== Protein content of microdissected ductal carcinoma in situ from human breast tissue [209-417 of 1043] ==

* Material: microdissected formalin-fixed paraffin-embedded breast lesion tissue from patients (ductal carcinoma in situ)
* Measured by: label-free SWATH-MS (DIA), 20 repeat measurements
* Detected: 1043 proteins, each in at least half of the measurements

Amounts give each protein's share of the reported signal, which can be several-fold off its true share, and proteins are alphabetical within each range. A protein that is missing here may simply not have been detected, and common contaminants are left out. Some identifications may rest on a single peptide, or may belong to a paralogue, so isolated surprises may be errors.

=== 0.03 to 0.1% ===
* A2M [P01023]
* ACTR2 [P61160]
* ADH1B [P00325]
* ADRM1 [Q16186]
* AGA [P20933]
* AK2 [P54819]
* AKR1A1 [P14550]
* ALDH7A1 [P49419]
* ALDH9A1 [P49189]
* AOC3 [Q16853]
* APOA1 [P02647]
* APOA4 [P06727]
* APOD [P05090]
* APOH [P02749]
* APRT [P07741]
* ASS1 [P00966]
* ATP5ME [P56385]
* ATP5PO [P48047]
* ATP6V1A [P38606]
* BLVRB [P30043]
* C3 [P01024]
* C4A/C4B [P0C0L4]
* CA2 [P00918]
* CAP1 [Q01518]
* CAPZA2 [P47755]
* CAPZB [P47756]
* CAT [P04040]
* CCT2 [P78371]
* CCT7 [Q99832]
* CDC42 [P60953]
* CLTC [Q00610]
* COG3 [Q96JB2]
* COPA [P53621]
* COPZ1 [P61923]
* CORO1B [Q9BR76]
* COX5B [P10606]
* CP [P00450]
* CPA3 [P15088]
* CRYZ [Q08257]
* CS [O75390]
* CSRP1 [P21291]
* CTSB [P07858]
* CTTN [Q14247]
* CYC1 [P08574]
* DDOST [P39656]
* DDX5 [P17844]
* DPYSL3 [Q14195]
* E7EQR4
* EEF1B2 [P24534]
* EEF1D [P29692]
* EEF1G [P26641]
* EIF4A2 [Q14240]
* EIF5A [P63241]
* EMILIN1 [Q9Y6C2]
* ERP44 [Q9BS26]
* F2 [P00734]
* FKBP1A [P62942]
* FKBP4 [Q02790]
* FTH1 [P02794]
* GAA [P10253]
* GANAB [Q14697]
* GATD3 [P0DPI2]
* GC [P02774]
* GLUD1 [P00367]
* GNB2 [P62879]
* GPNMB [Q14956]
* GSTO1 [P78417]
* GSTP1 [P09211]
* H2AZ1/H2AZ2 [P0C0S5]
* HADHB [P55084]
* HK1 [P19367]
* HNRNPA3 [P51991]
* HNRNPD [Q14103]
* HNRNPR [O43390]
* HSD17B10 [Q99714]
* HSPB6 [O14558]
* HSPD1 [P10809]
* HSPE1 [P61604]
* HSPG2 [P98160]
* IDH2 [P48735]
* IGHM [P01871]
* IGKV2D-28 [P01615]
* IGLL5 [B9A064]
* IGLV2-11 [P01706]
* IGLV3-21 [P80748]
* ILF2 [Q12905]
* IQGAP1 [P46940]
* ITGB1 [P05556]
* ITIH1 [P19827]
* J9JID7
* JCHAIN [P01591]
* KCTD12 [Q96CX2]
* KHSRP [Q92945]
* KPNB1 [Q14974]
* LAMC1 [P11047]
* LDHB [P07195]
* LGALS1 [P09382]
* LMNB1 [P20700]
* LTF [P02788]
* MAPK1 [P28482]
* MDH1 [P40925]
* MVP [Q14764]
* MX1 [P20591]
* MYH11 [P35749]
* MZB1 [Q8WU39]
* NAMPT [P43490]
* NDUFS3 [O75489]
* NME2 [P22392]
* NONO [Q15233]
* OLFML3 [Q9NRN5]
* PA2G4 [Q9UQ80]
* PABPC1 [P11940]
* PARK7 [Q99497]
* PCBP1 [Q15365]
* PCBP2 [Q15366]
* PCMT1 [P22061]
* PDIA6 [Q15084]
* PDLIM1 [O00151]
* PGAM1 [P18669]
* PGD [P52209]
* PGLS [O95336]
* PHB1 [P35232]
* PHGDH [O43175]
* PPIB [P23284]
* PRDX5 [P30044]
* PSMA4 [P25789]
* PSMC3 [P17980]
* PSMC6 [P62333]
* PSMD11 [O00231]
* PTBP1 [P26599]
* PTGIS [Q16647]
* RAB11B/RAB11A [Q15907]
* RACK1 [P63244]
* RAN [P62826]
* RAP1A [P62834]
* RHOA [P61586]
* RNH1 [P13489]
* RPL10A [P62906]
* RPL11 [P62913]
* RPL12 [P30050]
* RPL13A [P40429]
* RPL18 [Q07020]
* RPL19 [P84098]
* RPL21 [P46778]
* RPL23 [P62829]
* RPL23A [P62750]
* RPL24 [P83731]
* RPL29 [P47914]
* RPL31 [P62899]
* RPL7 [P18124]
* RPL7A [P62424]
* RPL8 [P62917]
* RPLP2 [P05387]
* RPN1 [P04843]
* RPS14 [P62263]
* RPS15A [P62244]
* RPS18 [P62269]
* RPS2 [P15880]
* RPS20 [P60866]
* RPS21 [P63220]
* RPS29 [P62273]
* RPS3 [P23396]
* RPS5 [P46782]
* RPS6 [P62753]
* RPS7 [P62081]
* RTN4 [Q9NQC3]
* S100A4 [P26447]
* SERPINB1 [P30740]
* SERPING1 [P05155]
* SERPINH1 [P50454]
* SF1 [Q15637]
* SFPQ [P23246]
* SH3BGRL [O75368]
* SH3BGRL3 [Q9H299]
* SRM [P19623]
* SRSF1 [Q07955]
* SRSF3 [P84103]
* SRSF6 [Q13247]
* SSBP1 [Q04837]
* STAT1 [P42224]
* TALDO1 [P37837]
* TAPBP [O15533]
* TGFBI [Q15582]
* TGM2 [P21980]
* THBS1 [P07996]
* TLN1 [Q9Y490]
* TNC [P24821]
* TOM1 [O60784]
* TPM1 [P09493]
* TPM2 [P07951]
* TPM4 [P67936]
* TPSB2/TPSAB1 [P20231]
* TRIM28 [Q13263]
* TSTD1 [Q8NFU3]
* TUBB6 [Q9BUF5]
* TXNDC5 [Q8NBS9]
* TYMP [P19971]
* UBE2N/UBE2NL [P61088]
* VAT1 [Q99536]
* VCAN [P13611]
* VCL [P18206]
* VCP [P55072]
* VDAC1 [P21796]
* VTA1 [Q9NP79]
* WDR1 [O75083]
* XRCC5 [P13010]
* YWHAG [P61981]
* YWHAQ [E9PG15]
* YWHAZ [P63104]